Title: ASS1 – Argininosuccinate synthase in Gallus gallus

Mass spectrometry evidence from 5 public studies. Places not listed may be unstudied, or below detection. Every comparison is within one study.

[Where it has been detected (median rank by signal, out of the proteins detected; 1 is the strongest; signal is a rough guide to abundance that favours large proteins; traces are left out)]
- bursa of Fabricius (Gallus gallus with Reticuloendotheliosis virus) — #310 of 5600 (1 study)
- liver — #920 of 5300 (1 study)
- brain — #3300 of 6300 (1 study)

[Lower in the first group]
- resilient vs susceptible birds, 48 h after H7N1 HPAIV infection — blood plasma of Ross 308 broiler chickens — quantified only in susceptible 48 h (n=2)

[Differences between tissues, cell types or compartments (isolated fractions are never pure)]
- migrasomes (trypsin) vs cell body — Gallus gallus embryo cells — 1.6-fold lower (n=2)